== Signal transducer and activator of transcription (Stat2) in Rattus norvegicus ==

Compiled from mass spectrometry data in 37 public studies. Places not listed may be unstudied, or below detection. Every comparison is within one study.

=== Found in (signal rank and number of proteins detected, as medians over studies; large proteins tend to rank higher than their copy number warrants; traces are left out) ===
lung	rank 1700 of 7600 (2 studies, 1300 to 2000)
NR8383 cells	rank 1700 of 6000 (1 study)
biotube graft	rank 1000 of 1600 (1 study)
cardiomyocytes	rank 1900 of 5500 (1 study)
prostate	rank 1800 of 3900 (1 study)
primary hepatocytes	rank 1400 of 2200 (1 study)
liver	rank 1800 of 3600 (6 studies, 530 to 2000)
PC12 cells	rank 2100 of 3900 (1 study)
cardiac fibroblasts	rank 1900 of 2800 (1 study)
heart primordium	rank 3600 of 7200 (1 study)
hippocampus	rank 3800 of 8000 (3 studies, 3000 to 5200)
left ventricle	rank 3200 of 5400 (1 study)
neurointermediate lobe of pituitary	rank 3700 of 7400 (2 studies, 3700 to 3800)
right atrium	rank 3300 of 5700 (1 study)
atrial cardiomyocytes	rank 2900 of 4400 (1 study)
left atrium	rank 3300 of 5600 (1 study)
kidney	rank 3600 of 6500 (2 studies, 3200 to 4000)
right ventricle	rank 3300 of 5300 (1 study)
primitive heart tube	rank 3900 of 7100 (1 study)
cerebellum molecular layer	rank 3300 of 5100 (1 study)
INS-1E cells	rank 4800 of 10000 (1 study)
cerebellar white matter	rank 3300 of 4900 (1 study)
heart	rank 3900 of 6700 (1 study)
frontal cortex	rank 3700 of 5800 (2 studies, 3100 to 4300)
spinal cord	rank 4100 of 6700 (2 studies, 3800 to 4300)
cultured neuronal cells	rank 4100 of 6300 (1 study)
glomerulus	rank 4200 of 6200 (1 study)

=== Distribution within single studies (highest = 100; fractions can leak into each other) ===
lung 100, skeletal muscle 61, kidney 49, testis 17
fractions of INS-1E cells: cytoplasm 100, whole 32, nucleus 6, membranes 4

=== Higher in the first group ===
hippocampus of 8.5-month-old male rats; NHE6 knockout vs wild type: 1.3× (n=7)
membrane-enriched fraction of rat L6 myoblast cell line differentiated into myotubes; 3 days of differentiation vs undifferentiated myoblasts: 1.3× (n=3)
membrane-enriched fraction of rat L6 myoblast cell line differentiated into myotubes; 7-day myotubes vs undifferentiated myoblasts: 1.4× (n=3)
neonatal rat ventricular myocytes in culture; Tbx18 transduction vs GFP transduction: 2.2× (n=5)

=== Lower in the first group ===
angiotumoroids of primary rat breast tumor cells co-cultured with adipose-derived microvascular fragments in low-attachment culture vs spheroids of primary rat breast tumor cells grown in low-attachment culture; angiotumoroid (tumor cells plus microvascular fragments) vs tumor cell spheroid: 3× (n=4)
rat alveolar macrophage NR8383 cells; iE-DAP with CDX vs iE-DAP alone: 1.8× (n=4)

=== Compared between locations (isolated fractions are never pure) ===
Rattus norvegicus INS-1E cells; cytoplasm vs total lysate: 2.2× higher (n=3)
Rattus norvegicus INS-1E cells; membrane fraction vs total lysate: 10× lower (n=3)
Rattus norvegicus INS-1E cells; nucleus vs total lysate: 5.8× lower (n=3)
Rattus norvegicus; lung vs kidney: 1.9× higher (n=4)

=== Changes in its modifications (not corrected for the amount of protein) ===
S187 phosphorylation (Q5XI26): differentiated rat L6 myotubes; hyperosmotic stress vs untreated: 2× higher (n=3)